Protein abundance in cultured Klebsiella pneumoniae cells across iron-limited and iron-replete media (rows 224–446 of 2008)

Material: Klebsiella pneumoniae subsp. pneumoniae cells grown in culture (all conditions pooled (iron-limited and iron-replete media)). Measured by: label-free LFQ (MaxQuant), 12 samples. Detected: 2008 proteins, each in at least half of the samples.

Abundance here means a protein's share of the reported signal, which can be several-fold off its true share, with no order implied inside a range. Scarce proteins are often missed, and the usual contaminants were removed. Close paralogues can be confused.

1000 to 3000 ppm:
Aconitate hydratase (acnA)
Adenylate kinase (adk)
ATP synthase subunit b (atpF)
ATP-binding component of sulfate permease A protein chromate resistance (cysA)
2-dehydro-3-deoxy-phosphogluconate aldolase (eda)
Glucose dehydrogenase (gcd)
Branched-chain-amino-acid aminotransferase (ilvE)
DUF1852 domain-containing protein (KPN_02153)
Lon protease (lon)
Probable cytosol aminopeptidase (pepA)
Cytosol non-specific dipeptidase (pepD)
Phenylalanine--tRNA ligase alpha subunit (pheS)
Proline--tRNA ligase (proS)
Bifunctional purine biosynthesis protein PurH (purH)
Large ribosomal subunit protein uL30 (rpmD)
Outer membrane lipoprotein (slyB)
Superoxide dismutase (sodB)
2-oxoglutarate dehydrogenase E1 component (sucA)
Dihydrolipoyllysine-residue succinyltransferase component of 2-oxoglutarate dehydrogenase complex (sucB)
Thioredoxin reductase (trxB)

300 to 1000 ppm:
Acetyl-coenzyme A carboxylase carboxyl transferase subunit beta (accD)
Acridine efflux pump (acrA)
Efflux pump membrane transporter (acrB)
Alkyl hydroperoxide reductase subunit F (ahpF)
Aldehyde dehydrogenase B (Lactaldehyde dehydrogenase) (aldB)
AMP nucleosidase (amn)
Aerobic respiration control protein ArcA (arcA)
Acetylglutamate kinase (argB)
N-acetyl-gamma-glutamyl-phosphate reductase (argC)
Acetylornithine/succinyldiaminopimelate aminotransferase (argD)
Argininosuccinate lyase (argH)
Ornithine carbamoyltransferase (argI)
Arginine--tRNA ligase (argS)
Bifunctional polymyxin resistance protein ArnA (arnA)
3-phosphoshikimate 1-carboxyvinyltransferase (aroA)
Arginine 3rd transport system periplasmic binding protein (artJ)
asparagine synthase (glutamine-hydrolyzing) (asnB)
ATP synthase subunit delta (atpH)
Outer membrane protein assembly factor BamA (bamA)
Thioredoxin/glutathione peroxidase BtuE (btuE)
Carbamoyl phosphate synthase small chain (carA)
ATP-dependent Clp protease ATP-binding subunit ClpA (clpA)
ATP-dependent Clp protease ATP-binding subunit ClpX (clpX)
Transcriptional regulatory protein CpxR (cpxR)
Ubiquinol oxidase subunit 2 (cyoA)
Cytochrome bo(3) ubiquinol oxidase subunit 1 (cyoB)
Siroheme synthase 1 (cysG1)
Sulfite reductase [NADPH] hemoprotein beta-component (cysI)
Cysteine--tRNA ligase (cysS)
serine-type D-Ala-D-Ala carboxypeptidase (dacC)
Cell division protein DamX (damX)
Inner membrane lipoprotein DcrB (dcrB)
D-cysteine desulfhydrase (dcyD)
D-alanine--D-alanine ligase (ddl)
ATP-dependent RNA helicase DeaD (deaD)
peptidase Do (degP)
Phosphopentomutase (deoB)
Purine nucleoside phosphorylase DeoD-type (deoD)
Thiol:disulfide interchange protein (dsbA)
Phosphogluconate dehydratase (edd)
Elongation factor P (efp)
3-oxoacyl-[acyl-carrier-protein] synthase 1 (fabB)
Malonyl CoA-acyl carrier protein transacylase (fabD)
3-oxoacyl-[acyl-carrier-protein] reductase (fabG)
Peptidyl-prolyl cis-trans isomerase (fklB)
Peptidyl-prolyl cis-trans isomerase (fkpA)
Ribosome-recycling factor (frr)
Cell division protein FtsA (ftsA)
Fumarate hydratase class I (fumA)
UDP-glucose 4-epimerase (galE)
Glycine dehydrogenase (decarboxylating) (gcvP)
Glutamine ABC transporter periplasmic-binding protein (glnH)
Glutamine--tRNA ligase (glnS)
Glutamate--tRNA ligase (gltX)
Protein GrpE (grpE)
Glutaredoxin (grxC)
Glutathione synthetase (gshB)
Glutathionine S-transferase (gst)
GMP reductase (guaC)
DNA gyrase subunit A (gyrA)
DNA gyrase subunit B (gyrB)
ATP-dependent zinc metalloprotease FtsH (hflB)
Protein HflC (hflC)
Protein HflK (hflK)
RNA-binding protein Hfq (hfq)
Histidine biosynthesis bifunctional protein HisB (hisB)
Imidazole glycerol phosphate synthase subunit HisF (hisF)
Histidine transport protein (ABC superfamily, peri_bind) (hisJ)
Histidine--tRNA ligase (hisS)
ADP-L-glycero-D-manno-heptose-6-epimerase (hldD)
Bifunctional protein HldE (hldE)
ATP-dependent protease ATPase subunit HslU (hslU)
DNA-binding protein HU-beta (hupB)
L-threonine dehydratase (ilvA)
Acetolactate synthase small subunit (ilvH)
LPS-assembly protein LptD (imp)
Translation initiation factor IF-3 (infC)
Iron-sulfur cluster assembly scaffold protein IscU (iscU)
Catalase (katE)
Catalase-peroxidase (katG)
2-dehydro-3-deoxyphosphooctonate aldolase (kdsA)
UPF0325 protein KPN78578_01770 (KPN78578_01770)
Nucleotide-binding protein KPN78578_03700 (KPN78578_03700)
Probable transcriptional regulatory protein KPN78578_23430 (KPN78578_23430)
YdgH/BhsA/McbA-like domain-containing protein (KPN_00497)
ABC transport system periplasmic binding protein (KPN_00582)
D-3-phosphoglycerate dehydrogenase (KPN_00636)
Short-chain dehydrogenase/reductase (KPN_01025)
Aminopyrimidine aminohydrolase (KPN_01799)
Pyridoxal-dependent decarboxylase (KPN_01802)
Amidotransferase protein (KPN_01814)
Osmotically inducible protein (KPN_01831)
Dipeptide transport protein (KPN_01918)
S-(hydroxymethyl)glutathione dehydrogenase (KPN_01952)
Oligopeptide ABC transporter, oligopeptide-binding protein (KPN_02019)
Lipoprotein (KPN_02168)
Non-heme chloroperoxidase (KPN_02451)
Diguanylate cyclase/cyclic diguanylate phosphodiesterase (KPN_02455)
Osmotically-inducible protein Y (KPN_03022)
YdgH/BhsA/McbA-like domain-containing protein (KPN_03781)
Aldehyde dehydrogenase (KPN_04772)
D-lactate dehydrogenase (ldhA)
Elongation factor 4 (lepA)
High-affinity branched-chain amino acid transport protein (ABC superfamily, peri_bind) (livJ)
Diaminopimelate decarboxylase (lysA)
Aspartokinase (lysC)
Alpha-1,4 glucan phosphorylase (malP)
Mannose-6-phosphate isomerase (manA)
PTS system mannose-specific EIIAB component (manX)
Malate dehydrogenase (mdh)
Methionine--tRNA ligase (metG)
D-and L-methionine transport protein (ABC superfamily, atp_bind) (metN)
Septum site-determining protein MinD (minD)
Cell shape-determining protein MreB (mreB)
Methylthioribulose-1-phosphate dehydratase (mtnB)
Enolase-phosphatase E1 (mtnC)
Acireductone dioxygenase (mtnD)
5'-methylthioadenosine/S-adenosylhomocysteine nucleosidase (mtnN)
Chromosome partition protein MukB (mukB)
UDP-N-acetylglucosamine 1-carboxyvinyltransferase (murA)
NH(3)-dependent NAD(+) synthetase (nadE)
Respiratory NADH dehydrogenase (ndh)
Outer membrane protein assembly factor BamC (nlpB)
Ribonucleoside-diphosphate reductase (nrdA)
NADH-quinone oxidoreductase subunit C/D (nuoC)
NADH-quinone oxidoreductase subunit F (nuoF)
NADH-quinone oxidoreductase (nuoG)
Transcription termination/antitermination protein NusG (nusG)
Activator of ntrL protein (osmE)
Osmotically-inducible protein Y (osmY)
Erythronate-4-phosphate dehydrogenase (pdxB)
Peptidase B (pepB)
Aminopeptidase N (pepN)
6-phosphogluconolactonase (pgl)
Metalloprotease PmbA (pmbA)
Periplasmic chaperone PpiD (ppiD)
Tail-specific protease (prc)
Gamma-glutamyl phosphate reductase (proA)
RNA chaperone ProQ (proQ)
PTS system glucose-specific EIICB component (ptsG)
Phosphocarrier protein HPr (ptsH)
Amidophosphoribosyltransferase (purF)
Phosphoribosylformylglycinamidine cyclo-ligase (purM)
Pyruvate kinase (pykA)
CTP synthase (pyrG)
Uridylate kinase (pyrH)
NADPH:quinone reductase (qor)
ATP-dependent RNA helicase RhlB (rhlB)
Exoribonuclease 2 (rnb)
Ribonuclease 3 (rnc)
Ribonuclease R (rnr)
Large ribosomal subunit protein bL25 (rplY)
Large ribosomal subunit protein bL27 (rpmA)
Large ribosomal subunit protein uL29 (rpmC)
Large ribosomal subunit protein bL32 (rpmF)
Large ribosomal subunit protein bL33 (rpmG)
Large ribosomal subunit protein bL34 (rpmH)
RNA polymerase sigma factor RpoD (rpoD)
DNA-directed RNA polymerase subunit omega (rpoZ)
Small ribosomal subunit protein uS14 (rpsN)
Small ribosomal subunit protein uS17 (rpsQ)
Small ribosomal subunit protein bS18 (rpsR)
Succinate dehydrogenase flavoprotein subunit (sdhA)
Protein translocase subunit SecA (secA)
Protein translocase subunit SecD (secD)
ATP-dependent RNA helicase SrmB (srmB)
Stringent starvation protein A (sspA)
Succinate--CoA ligase [ADP-forming] subunit alpha (sucD)
Chaperone SurA (surA)
Thiamine-binding periplasmic protein (tbpA)
Thiamine biosynthesis protein ThiF (thiF)
2-iminoacetate synthase (thiH)
Threonine--tRNA ligase (thrS)
Pole-localizer protein TmaR (tmaR)
TraT complement resistance protein (traT)
Tryptophan synthase alpha chain (trpA)
Multifunctional fusion protein (trpC)
Anthranilate phosphoribosyltransferase (trpD)
Anthranilate synthase component 1 (trpE)
Tryptophan--tRNA ligase (trpS)
Nucleoside-specific channel-forming protein Tsx (tsx)
T-protein (tyrA)
Uracil phosphoribosyltransferase (upp)
UvrABC system protein A (uvrA)
NAD(P)H dehydrogenase (quinone) (wrbA)
CPS export-outer membrane protein (wza)
Sec translocon accessory complex subunit YajC (yajC)
Aminotransferase (ybdL)
Ribosome-binding ATPase YchF (ychF)
NADP-dependent 3-hydroxy acid dehydrogenase YdfG (ydfG)
DUF945 domain-containing protein (ydgA)
YdgH/BhsA/McbA-like domain-containing protein (ydgH)
YhbH sigma 54 modulator (yfiA)
Outer membrane protein assembly factor BamD (yfiO)
DUF883 domain-containing protein (ygaM)
Potassium binding protein Kbp (ygaU)
Pyrimidine/purine nucleotide 5'-monophosphate nucleosidase (ygdH)
Small-conductance mechanosensitive channel (yggB)
Actin (yggE)
Inorganic triphosphatase (ygiF)
Intracellular proteinase with catalase domain (yhbO)
Macrodomain Ori protein (yifE)
NADH dehydrogenase (yraR)